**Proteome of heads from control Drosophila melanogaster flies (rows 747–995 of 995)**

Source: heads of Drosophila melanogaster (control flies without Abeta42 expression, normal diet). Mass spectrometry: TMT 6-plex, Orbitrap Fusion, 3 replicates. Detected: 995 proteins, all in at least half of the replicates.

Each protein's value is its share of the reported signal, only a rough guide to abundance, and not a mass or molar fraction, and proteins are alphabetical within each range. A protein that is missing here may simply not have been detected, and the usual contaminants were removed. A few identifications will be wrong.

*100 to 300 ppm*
Gene,Name
bou,UPAR/Ly6 domain-containing protein bou
CDase,Neutral ceramidase
CG17726,"Protein arginine methyltransferase NDUFAF7 homolog, mitochondrial"
CG33331,"Phosphatidate cytidylyltransferase, mitochondrial"
CG9588,26S proteasome non-ATPase regulatory subunit 9
CLIP-190,Restin homolog
CSN3,COP9 signalosome complex subunit 3
CtsF,Cathepsin F
Cyp12b2,"Probable cytochrome P450 12b2, mitochondrial"
Ddc,Aromatic-L-amino-acid decarboxylase
DnaJ-1,DnaJ protein homolog 1
eIF3d1,Eukaryotic translation initiation factor 3 subunit D-1
goe,Protein gone early
grass,Serine protease grass
hook,Protein hook
InR,Insulin-like receptor
Invadolysin,Leishmanolysin-like peptidase
janA,Sex-regulated protein janus-A
Kdm5,Lysine-specific demethylase 5
Lis-1,Lissencephaly-1 homolog
nAChRbeta1,Acetylcholine receptor subunit beta-like 1
Npl4,Nuclear protein localization protein 4 homolog
Obp83a,General odorant-binding protein 83a
Polr2A,DNA-directed RNA polymerase II subunit RPB1
Rab6,Ras-related protein Rab6
Rrp40,Exosome complex component RRP40
T3dh,"Probable hydroxyacid-oxoacid transhydrogenase, mitochondrial"
Vps26,Vacuolar protein sorting-associated protein 26

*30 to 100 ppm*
Gene name,Protein
Alsin2,Putative RNA-binding protein Alsin2
Amy-p,Alpha-amylase A
APP-BP1,Nedd8-activating enzyme E1 regulatory subunit
Arl8,ADP-ribosylation factor-like protein 8
Arpc2,Actin-related protein 2/3 complex subunit 2
ATP6AP2,ATPase H(+)-transporting accessory protein 2
axo,Axotactin
Baldspot,Very long chain fatty acid elongase 6
Bdbt,Protein Bride of doubletime
beg,"Probable malonyl-CoA-acyl carrier protein transacylase, mitochondrial"
Bulli,Regulator of MON1-CCZ1 complex
Cad87A,Cadherin-87A
CalpB,Calpain-B
Cbp80,Nuclear cap-binding protein subunit 1
CG1090,Probable sodium/potassium/calcium exchanger CG1090
CG11134,Probable methylthioribulose-1-phosphate dehydratase
CG1307,Probable peptidyl-tRNA hydrolase 2
CG1552,Uncharacterized protein CG1552
CG17683,Probable cytosolic Fe-S cluster assembly factor CG17683
CG31760,Probable G-protein coupled receptor CG31760
CG3556,Uncharacterized protein CG3556
CG4928,UNC93-like protein
CG5412,Esterase CG5412
CG6073,Protein HGH1 homolog
CG6136,Copper homeostasis protein cutC homolog
CG6724,Ribosome biogenesis protein WDR12 homolog
CG7218,Protein TAPT1 homolog
CG7611,WD repeat-containing protein 26 homolog
CG8135,LMBR1 domain-containing protein 2 homolog
CG8745,Alanine--glyoxylate aminotransferase 2-like
CG8891,Inosine triphosphate pyrophosphatase
CG9286,Protein BCCIP homolog
CG9801,PP2C-like domain-containing protein CG9801
Ciao1,Probable cytosolic iron-sulfur protein assembly protein Ciao1
CIAPIN1,Anamorsin homolog
ck,Myosin-VIIa
Col4a1,Collagen alpha-1(IV) chain
Coprox,Oxygen-dependent coproporphyrinogen-III oxidase
Coq6,"Ubiquinone biosynthesis monooxygenase COQ6, mitochondrial"
Coq9,"Ubiquinone biosynthesis protein COQ9, mitochondrial"
crim,UPAR/Ly6 domain-containing protein crim
CSN4,COP9 signalosome complex subunit 4
Ctps,CTP synthase
Cyp12a4,"Probable cytochrome P450 12a4, mitochondrial"
Cyp4e2,Cytochrome P450 4e2
Cyp4g15,Cytochrome P450 4g15
Cyp6a2,Cytochrome P450 6a2
Dcr-2,Endoribonuclease Dcr-2
Dhod,"Dihydroorotate dehydrogenase (quinone), mitochondrial"
Dhx15,ATP-dependent RNA helicase DHX15 homolog
dod,Putative peptidyl-prolyl cis-trans isomerase dodo
Drs,Drosomycin
eas,Ethanolamine kinase
Efa6,PH and SEC7 domain-containing protein
eIF3e,Eukaryotic translation initiation factor 3 subunit E
eIF4E1,Eukaryotic translation initiation factor 4E1
Elp2,Elongator complex protein 2
Elp4,Elongator complex protein 4
Elp6,Elongator complex protein 6
Elys,Protein ELYS homolog
emb,Exportin-1
fdl,Probable beta-hexosaminidase fdl
Fdx2,"Adrenodoxin-like protein 2, mitochondrial"
fliI,Protein flightless-1
fln,Flightin
Fs(2)Ket,Importin subunit beta
fwe,Calcium channel flower
Galphai,G protein alpha i subunit
Gar1,H/ACA ribonucleoprotein complex subunit 1
Gclc,Glutamate--cysteine ligase
gek,Serine/threonine-protein kinase Genghis Khan
Glyctk,Glycerate kinase
Gprk1,G protein-coupled receptor kinase 1
Gyf,GIGYF family protein Gyf
HDAC1,Histone deacetylase HDAC1
hfp,Poly(U)-binding-splicing factor hfp
Hsp70Ab,Major heat shock 70 kDa protein Ab
indra,Zinc finger protein indra
Iru,E3 ubiquitin-protein ligase Iruka
Iswi,Chromatin-remodeling complex ATPase chain Iswi
Itpr,"Inositol 1,4,5-trisphosphate receptor"
Jarid2,"Jumonji, AT rich interactive domain protein 2"
kra,Protein krasavietz
l(3)mbn,Protein lethal(3)malignant blood neoplasm 1
lap,Phosphatidylinositol-binding clathrin assembly protein LAP
mbo,Nuclear pore complex protein Nup88
mbt,Serine/threonine-protein kinase PAK mbt
meigo,Solute carrier family 35 member B1 homolog
Mettl1,tRNA (guanine-N(7)-)-methyltransferase
mRpL24,Large ribosomal subunit protein uL24m
Mtp,Microsomal triacylglycerol transfer protein
mv,Lysosomal-trafficking regulator
mxt,Eukaryotic translation initiation factor 4E-binding protein Mextli
Myo31DF,Unconventional myosin ID
NdufAF4,NADH dehydrogenase [ubiquinone] 1 alpha subcomplex assembly factor 4
ninaB,Carotenoid isomerooxygenase
Nmdar1,Glutamate [NMDA] receptor subunit 1
NO66,Bifunctional lysine-specific demethylase and histidyl-hydroxylase NO66
noi,Splicing factor 3A subunit 3
Non3,Ribosome production factor 2 homolog
Nop60B,H/ACA ribonucleoprotein complex subunit 4
Not10,CCR4-NOT transcription complex subunit 10
nudC,Nuclear migration protein nudC
Nup154,Nuclear pore complex protein Nup154
Nup160,Nuclear pore complex protein Nup160 homolog
Nup214,Nuclear pore complex protein Nup214
Nup44A,Nucleoporin seh1
Nup54,Probable nucleoporin Nup54
Nup62,Nuclear pore glycoprotein p62
Nup75,Nuclear pore complex protein Nup75
Nup93-1,Nuclear pore complex protein Nup93-1
O-fut1,GDP-fucose protein O-fucosyltransferase 1
obst-E,Protein obstructor-E
osa,Trithorax group protein osa
papi,Tudor and KH domain-containing protein homolog
Pcmt,Protein-L-isoaspartate(D-aspartate) O-methyltransferase
pelo,Protein pelota
Pfdn5,Probable prefoldin subunit 5
Pgant5,Polypeptide N-acetylgalactosaminyltransferase 5
Pgls,Probable 6-phosphogluconolactonase
Phm,Peptidylglycine alpha-hydroxylating monooxygenase
PI31,Proteasome inhibitor PI31 subunit
pinta,Retinol-binding protein pinta
pix,Protein Pixie
Pmi,"Transmembrane protein 11 homolog, mitochondrial"
Pp1-87B,Serine/threonine-protein phosphatase alpha-2 isoform
Pp1alpha-96A,Serine/threonine-protein phosphatase alpha-1 isoform
PPP4R2r,Serine/threonine-protein phosphatase 4 regulatory subunit 2
Ppt1,Palmitoyl-protein thioesterase 1
Prosbeta7,Proteasome subunit beta type-4
Prp39,Pre-mRNA-processing factor 39
Psn,Presenilin homolog
Ptcd3,Small ribosomal subunit protein mS39
Ptp61F,Tyrosine-protein phosphatase non-receptor type 61F
Pym,Partner of Y14 and mago
Rae1,Protein Rae1
RanGAP,Ran GTPase-activating protein
ref(2)P,Protein ref(2)P
Rga,Regulator of gene activity
Rh5,Opsin Rh5
RhoGAP68F,Rho GTPase-activating protein 68F
RhoGAP92B,Rho GTPase-activating protein 92B
Sec5,Exocyst complex component 2
sel,Protein seele
sev,Protein sevenless
Sh,Potassium voltage-gated channel protein Shaker
shv,DnaJ homolog shv
Sil1,Nucleotide exchange factor Sil1
SmD2,Probable small nuclear ribonucleoprotein Sm D2
snRNP-U1-70K,U1 small nuclear ribonucleoprotein 70 kDa
Sp7,Serine protease 7
spartin,Protein spartin
sra,Protein sarah
Srp19,Signal recognition particle 19 kDa protein
SrpRalpha,Signal recognition particle receptor subunit alpha homolog
Stim,Stromal interaction molecule homolog
stmA,Protein EFR3 homolog cmp44E
Swip-1,EF-hand domain-containing protein D2 homolog
sws,Neuropathy target esterase sws
syd,JNK-interacting protein 3
Tango1,Transport and Golgi organization protein 1
Tango11,Transport and Golgi organization protein 11
Tbh,Tyramine beta-hydroxylase
Ten-a,Teneurin-a
Tim22,Mitochondrial import inner membrane translocase subunit Tim22
Torsin,Torsin-like protein
TpnC73F,"Troponin C, isoform 3"
tub,Protein Tube
tud,Protein tudor
Uba5,Ubiquitin-like modifier-activating enzyme 5
Ufl1,E3 UFM1-protein ligase 1 homolog
Ufm1,Ubiquitin-fold modifier 1
Unc50,Protein unc-50 homolog
Uvrag,UV radiation resistance-associated gene protein
Vha16-1,V-type proton ATPase 16 kDa proteolipid subunit c
vimar,GTPase-GDP dissociation stimulator vimar
Vps16A,Vacuolar protein sorting-associated protein 16 homolog
Vps28,Vacuolar protein sorting-associated protein 28 homolog
wuho,tRNA (guanine-N(7)-)-methyltransferase non-catalytic subunit wuho
Xpc,DNA repair protein complementing XP-C cells homolog
Ythdc1,YTH domain-containing protein 1

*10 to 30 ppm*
Symbol,Name
Arf4,ADP ribosylation factor 4
Art7,Protein arginine N-methyltransferase 7
Bx42,Puff-specific protein Bx42
c12.1,Protein CWC15 homolog
CG5021,Uncharacterized Golgi apparatus membrane protein-like protein CG5021
CG9853,Golgi to ER traffic protein 4 homolog
Cyp4e3,Cytochrome P450 4e3
DENR,Density-regulated protein homolog
Elp5,Elongator complex protein 5
frj,Membrane-bound acylglycerophosphatidylinositol O-acyltransferase frj
gammaTub23C,Tubulin gamma-1 chain
Gbs-76A,Glycogen-binding subunit 76A
gprs,Serine-enriched protein
GstE14,Glutathione S-transferase E14
HBS1,Protein HBS1
His3,Histone H3
Hsc70-2,Heat shock 70 kDa protein cognate 2
Kcmf1,E3 ubiquitin-protein ligase Kcmf1
mGluR,Metabotropic glutamate receptor
Nubp1,Cytosolic Fe-S cluster assembly factor Nubp1 homolog
Nubpl,Iron-sulfur cluster transfer protein Nubpl
Ras64B,Ras-like protein 2
Rep,Rab proteins geranylgeranyltransferase component A
Rrp5,rRNA biogenesis protein RRP5
Sap47,Synapse-associated protein of 47 kDa
Scm,Polycomb protein Scm
Septin1,Septin-1
Taf6,Transcription initiation factor TFIID subunit 6
Tmem70,"Transmembrane protein 70 homolog, mitochondrial"
Ufd1,Ubiquitin fusion degradation protein 1 homolog
Upf1,Regulator of nonsense transcripts 1 homolog
Use1,Vesicle transport protein USE1
Usp30,Ubiquitin carboxyl-terminal hydrolase 30 homolog
Vago,Protein Vago
Wnk,Serine/threonine-protein kinase Wnk

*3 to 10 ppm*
Gene,Protein name
Crz,Pro-corazonin
egg,Histone-lysine N-methyltransferase eggless
Rh3,Opsin Rh3
Rtn4ip1,"NAD(P)H oxidoreductase RTN4IP1, mitochondrial"
spas,Spastin